**Probable protease (PA1832) in Pseudomonas aeruginosa**

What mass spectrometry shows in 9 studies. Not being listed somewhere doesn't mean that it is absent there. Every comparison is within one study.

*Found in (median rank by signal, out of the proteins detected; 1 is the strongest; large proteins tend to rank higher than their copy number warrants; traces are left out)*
intracellular in epithelial cells (Pseudomonas aeruginosa with Homo sapiens)	no. 1200 of 4200 (1 study)
cultured cells	no. 1200 of 3300 (7 studies, 630 to 1600)
cultured cells (Pseudomonas aeruginosa with Pseudomonas phage phiKZ)	no. 1200 of 3000 (2 studies, 960 to 1300)
cultured cells (Pseudomonas aeruginosa with Pseudomonas phage WCHPA-P1)	no. 1400 of 3400 (1 study)

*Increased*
carbenicillin (4 h) vs untreated 4 h control, in Pseudomonas aeruginosa clinical isolate LESB58 grown in cation-adjusted Mueller-Hinton broth: 2.4× (n=4)

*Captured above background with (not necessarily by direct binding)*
100 µM D3 probe enrichment vs DMSO, in streptavidin enrichments of D3 probe-labelled proteins from Pseudomonas aeruginosa PAO1 cells: 2.3× (n=4)